Title: SPAC824.09c (Uncharacterized protein C824.09c), Schizosaccharomyces pombe [Q9UT34]

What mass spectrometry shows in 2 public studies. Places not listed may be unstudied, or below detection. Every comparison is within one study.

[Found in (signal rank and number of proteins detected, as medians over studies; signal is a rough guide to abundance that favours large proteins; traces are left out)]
• cultured cells  #2200 of 3600 (1 study)

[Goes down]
• thiamine (4 h, slp1 repression) vs 0 h — fission yeast p41-nmt1:slp1 cells grown in EMM — 1.8× (n=4)
• thiamine (5 h, slp1 repression) vs 0 h — fission yeast p41-nmt1:slp1 cells grown in EMM — 1.9× (n=4)